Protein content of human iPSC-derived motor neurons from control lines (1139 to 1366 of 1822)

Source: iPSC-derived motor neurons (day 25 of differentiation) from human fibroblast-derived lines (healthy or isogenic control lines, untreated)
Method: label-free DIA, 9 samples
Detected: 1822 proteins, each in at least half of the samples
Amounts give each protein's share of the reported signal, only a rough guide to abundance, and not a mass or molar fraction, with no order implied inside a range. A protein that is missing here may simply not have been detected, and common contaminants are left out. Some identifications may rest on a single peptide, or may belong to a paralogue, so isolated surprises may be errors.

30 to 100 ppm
gene,description
ABCE1,ATP-binding cassette sub-family E member 1
ACAA2,"3-ketoacyl-CoA thiolase, mitochondrial"
ACSL4,Long-chain-fatty-acid--CoA ligase 4
ADD2,Beta-adducin
AFG3L2,Mitochondrial inner membrane m-AAA protease component AFG3L2
AIMP2,Aminoacyl tRNA synthase complex-interacting multifunctional protein 2
AKR1C1,Aldo-keto reductase family 1 member C1
AKR1C2,Aldo-keto reductase family 1 member C2
ALDH9A1,4-trimethylaminobutyraldehyde dehydrogenase
APEH,Acylamino-acid-releasing enzyme
ARL8B,ADP-ribosylation factor-like protein 8B
ASAH1,Acid ceramidase
ATAD1,Outer mitochondrial transmembrane helix translocase
ATAT1,Alpha-tubulin N-acetyltransferase 1
ATP1B3,Sodium/potassium-transporting ATPase subunit beta-3
ATP5F1EP2,"ATP synthase subunit epsilon-like protein, mitochondrial"
ATP6V0D1,V-type proton ATPase subunit
BCL2L13,Bcl-2-like protein 13
BIN1,Myc box-dependent-interacting protein 1
CAMK2D,Calcium/calmodulin-dependent protein kinase type II subunit delta
CARM1,Histone-arginine methyltransferase CARM1
CARS1,"Cysteine--tRNA ligase, cytoplasmic"
CCDC124,Coiled-coil domain-containing protein 124
CFDP1,Craniofacial development protein 1
CHAMP1,Chromosome alignment-maintaining phosphoprotein 1
CHERP,Calcium homeostasis endoplasmic reticulum protein
CLINT1,Clathrin interactor 1
CLXN,Calaxin
CMAS,N-acylneuraminate cytidylyltransferase
CNOT1,CCR4-NOT transcription complex subunit 1
COPS7B,COP9 signalosome complex subunit 7b
COX6C,Cytochrome c oxidase subunit 6C
CPE,Carboxypeptidase E
CTNND1,Catenin delta-1
CTPS2,CTP synthase 2
DAZAP1,DAZ-associated protein 1
DCX,Neuronal migration protein doublecortin
DDT,D-dopachrome decarboxylase
DDX19B,ATP-dependent RNA helicase DDX19B
DKC1,H/ACA ribonucleoprotein complex subunit DKC1
DYNLL1,"Dynein light chain 1, cytoplasmic"
EDC4,Enhancer of mRNA-decapping protein 4
EEF1A2,Elongation factor 1-alpha 2
EEF1E1,Eukaryotic translation elongation factor 1 epsilon-1
EHD1,EH domain-containing protein 1
EIF1,Eukaryotic translation initiation factor 1
EIF3C,Eukaryotic translation initiation factor 3 subunit C
EIF3D,Eukaryotic translation initiation factor 3 subunit D
ENSA,Alpha-endosulfine
FAHD1,"Oxaloacetate tautomerase FAHD1, mitochondrial"
FHL1,Four and a half LIM domains protein 1
FLNB,Filamin-B
FUBP3,Far upstream element-binding protein 3
GLDC,"Glycine dehydrogenase (decarboxylating), mitochondrial"
GM2A,Ganglioside GM2 activator
GNAI2,Guanine nucleotide-binding protein G(i) subunit alpha-2
GNAI3,Guanine nucleotide-binding protein G(i) subunit alpha-3
GNAO1,Guanine nucleotide-binding protein G(o) subunit alpha
GNAS,Guanine nucleotide-binding protein G(s) subunit alpha isoforms XLas
GNB2,Guanine nucleotide-binding protein G(I)/G(S)/G(T) subunit beta-2
GNPDA1,Glucosamine-6-phosphate deaminase 1
GPRIN1,G protein-regulated inducer of neurite outgrowth 1
GRPEL1,"GrpE protein homolog 1, mitochondrial"
HDHD2,Haloacid dehalogenase-like hydrolase domain-containing protein 2
HDLBP,Vigilin
HEBP2,Heme-binding protein 2
HNRNPLL,Heterogeneous nuclear ribonucleoprotein L-like
IGF2R,Cation-independent mannose-6-phosphate receptor
ILVBL,2-hydroxyacyl-CoA lyase 2
IPO9,Importin-9
KPNA3,Importin subunit alpha-4
KPNA6,Importin subunit alpha-7
L1CAM,Neural cell adhesion molecule L1
LAMTOR3,Ragulator complex protein LAMTOR3
LAMTOR5,Ragulator complex protein LAMTOR5
LIN7C,Protein lin-7 homolog C
LSM4,U6 snRNA-associated Sm-like protein LSm4
LSM7,U6 snRNA-associated Sm-like protein LSm7
MAP2K2,Dual specificity mitogen-activated protein kinase kinase 2
MAPK1IP1L,MAPK-interacting and spindle-stabilizing protein-like
MAPRE3,Microtubule-associated protein RP/EB family member 3
MT-ATP8,ATP synthase F(0) complex subunit 8
MTDH,Protein LYRIC
NACAD,NAC-alpha domain-containing protein 1
NDUFA13,NADH dehydrogenase [ubiquinone] 1 alpha subcomplex subunit 13
NDUFB10,NADH dehydrogenase [ubiquinone] 1 beta subcomplex subunit 10
NDUFS2,"NADH dehydrogenase [ubiquinone] iron-sulfur protein 2, mitochondrial"
NDUFV1,"NADH dehydrogenase [ubiquinone] flavoprotein 1, mitochondrial"
NGFR,Tumor necrosis factor receptor superfamily member 16
NMT1,Glycylpeptide N-tetradecanoyltransferase 1
NOMO2,BOS complex subunit NOMO2
NRAS,GTPase NRas
NUP210,Nuclear pore membrane glycoprotein 210
OAT,"Ornithine aminotransferase, mitochondrial"
PALM,Paralemmin-1
PDCD6IP,Programmed cell death 6-interacting protein
PELP1,"Proline-, glutamic acid- and leucine-rich protein 1"
PFKL,"ATP-dependent 6-phosphofructokinase, liver type"
PITPNB,Phosphatidylinositol transfer protein beta isoform
PKIA,cAMP-dependent protein kinase inhibitor alpha
PPID,Peptidyl-prolyl cis-trans isomerase D
PPP1R14B,Protein phosphatase 1 regulatory subunit 14B
PQBP1,Polyglutamine-binding protein 1
PRPF6,Pre-mRNA-processing factor 6
PSMD14,26S proteasome non-ATPase regulatory subunit 14
PSME2,Proteasome activator complex subunit 2
PYM1,Partner of Y14 and mago
RAB18,Ras-related protein Rab-18
RAB21,Ras-related protein Rab-21
RAB3C,Ras-related protein Rab-3C
RAB40C,Ras-related protein Rab-40C
RAB5B,Ras-related protein Rab-5B
RANBP2,E3 SUMO-protein ligase RanBP2
RBBP7,"RB binding protein 7, chromatin remodeling factor"
RBM10,RNA-binding protein 10
RDH11,Retinol dehydrogenase 11
RPA1,Replication protein A 70 kDa DNA-binding subunit
RPA2,Replication protein A 32 kDa subunit
RPL36,Large ribosomal subunit protein eL36
RSL1D1,Ribosomal L1 domain-containing protein 1
SART1,U4/U6.U5 tri-snRNP-associated protein 1
SEC22B,Vesicle-trafficking protein SEC22b
SEC23A,Protein transport protein SEC23
SELENOF,Selenoprotein F
SERPINB9,Serpin B9
SF3B4,Splicing factor 3B subunit 4
SLC25A24,Mitochondrial adenyl nucleotide antiporter SLC25A24
SMARCC1,SWI/SNF complex subunit SMARCC1
SNAP25,Synaptosomal-associated protein 25
SNRPG,Small nuclear ribonucleoprotein G
SNW1,SNW domain-containing protein 1
SNX6,Sorting nexin-6
SORD,Sorbitol dehydrogenase
SPCS2,Signal peptidase complex subunit 2
SPTBN2,"Spectrin beta chain, non-erythrocytic 2"
SRP54,Signal recognition particle subunit SRP54
SRP68,Signal recognition particle subunit SRP68
SRSF11,Serine/arginine-rich-splicing factor 11
SSR1,Translocon-associated protein subunit alpha
SSR4,Translocon-associated protein subunit delta
STAM,Signal transducing adapter molecule 1
STAU1,Double-stranded RNA-binding protein Staufen homolog 1
SUMO1,Small ubiquitin-related modifier 1
SV2A,Synaptic vesicle glycoprotein 2A
TECR,Very-long-chain enoyl-CoA reductase
THUMPD1,THUMP domain-containing protein 1
TIMM13,Mitochondrial import inner membrane translocase subunit Tim13
TIMM8A,Mitochondrial import inner membrane translocase subunit Tim8 A
TMED4,Transmembrane emp24 domain-containing protein 4
TMOD2,Tropomodulin-2
TOMM40,Mitochondrial import receptor subunit TOM40 homolog
TOMM6,Mitochondrial import receptor subunit TOM6 homolog
TPD52,Tumor protein D52
TRA2A,Transformer-2 protein homolog alpha
TRIR,Telomerase RNA component interacting RNase
TRMT10C,tRNA methyltransferase 10 homolog C
TRMT112,Multifunctional methyltransferase subunit TRM112-like protein
TSSK4,Testis-specific serine/threonine-protein kinase 4
TXN2,"Thioredoxin, mitochondrial"
UBA3,NEDD8-activating enzyme E1 catalytic subunit
UBE3A,Ubiquitin-protein ligase E3A
UBXN1,UBX domain-containing protein 1
UCHL3,Ubiquitin carboxyl-terminal hydrolase isozyme L3
UGP2,UTP--glucose-1-phosphate uridylyltransferase
VPS4B,Vacuolar protein sorting-associated protein 4B
VTA1,"Chromosome 6 open reading frame 55, isoform CRA_b"
XPNPEP1,Xaa-Pro aminopeptidase 1
XRN2,5'-3' exoribonuclease 2
ZC2HC1A,Zinc finger C2HC domain-containing protein 1A
ZNF326,DBIRD complex subunit ZNF326

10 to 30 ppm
symbol,name
AKR7A2,Aflatoxin B1 aldehyde reductase member 2
ALDH6A1,"Methylmalonate-semialdehyde/malonate-semialdehyde dehydrogenase [acylating], mitochondrial"
AP1G1,AP-1 complex subunit gamma-1
ATXN10,Ataxin-10
BRK1,Protein BRICK1
CAD,Multifunctional protein CAD
CBS,Cystathionine beta-synthase-like protein
CHORDC1,Cysteine and histidine-rich domain-containing protein 1
COX6B1,Cytochrome c oxidase subunit 6B1
CRK,Adapter molecule crk
CSRP1,Cysteine and glycine-rich protein 1
CWC15,Spliceosome-associated protein CWC15 homolog
DAD1,Dolichyl-diphosphooligosaccharide--protein glycosyltransferase subunit DAD1
DDX42,ATP-dependent RNA helicase DDX42
DLG3,"Discs, large homolog 3 (Neuroendocrine-dlg, Drosophila), isoform CRA_b"
FXR2,RNA-binding protein FXR2
GOLM1,Golgi membrane protein 1
GSS,Glutathione synthetase
GTF2F2,General transcription factor IIF subunit 2
ITPA,Inosine triphosphate pyrophosphatase
KIF21A,Kinesin-like protein KIF21A
KPNA2,Importin subunit alpha-1
KRT18,"Keratin, type I cytoskeletal 18"
LSM12,Protein LSM12 homolog
M6PR,Cation-dependent mannose-6-phosphate receptor
MAP6,Microtubule-associated protein 6
MCM3,DNA replication licensing factor MCM3
NCBP1,Nuclear cap-binding protein subunit 1
NDUFA2,NADH dehydrogenase [ubiquinone] 1 alpha subcomplex subunit 2
NDUFA7,NADH dehydrogenase [ubiquinone] 1 alpha subcomplex subunit 7
NDUFS6,"NADH dehydrogenase [ubiquinone] iron-sulfur protein 6, mitochondrial"
NLN,"Neurolysin, mitochondrial"
NUP107,Nuclear pore complex protein Nup107
OGT,UDP-N-acetylglucosamine--peptide N-acetylglucosaminyltransferase 110 kDa subunit
PCCA,"Propionyl-CoA carboxylase alpha chain, mitochondrial"
PDHX,"Pyruvate dehydrogenase protein X component, mitochondrial"
PGM2L1,"Glucose 1,6-bisphosphate synthase"
PITPNA,Phosphatidylinositol transfer protein alpha isoform
PPM1A,Protein phosphatase 1A
PPP1CC,Serine/threonine-protein phosphatase PP1-gamma catalytic subunit
PPP2R5E,Serine/threonine-protein phosphatase 2A 56 kDa regulatory subunit epsilon isoform
RCC1,Regulator of chromosome condensation
RPL35A,Large ribosomal subunit protein eL33
RPS27L,Ribosomal protein eS27-like
SH3GL1,Endophilin-A2
SLC25A22,Mitochondrial glutamate carrier 1
SMARCD1,SWI/SNF-related matrix-associated actin-dependent regulator of chromatin subfamily D member 1
SMNDC1,Survival of motor neuron-related-splicing factor 30
SNRNP40,U5 small nuclear ribonucleoprotein 40 kDa protein
STRBP,Spermatid perinuclear RNA-binding protein
SUN2,SUN domain-containing protein 2
TMA7,Translation machinery-associated protein 7
TMED2,Transmembrane emp24 domain-containing protein 2
TMED7-TICAM2,Protein TMED7-TICAM2
TOLLIP,Toll-interacting protein
TTLL12,Tubulin--tyrosine ligase-like protein 12
TXNDC9,Thioredoxin domain-containing protein 9
UBLCP1,Ubiquitin-like domain-containing CTD phosphatase 1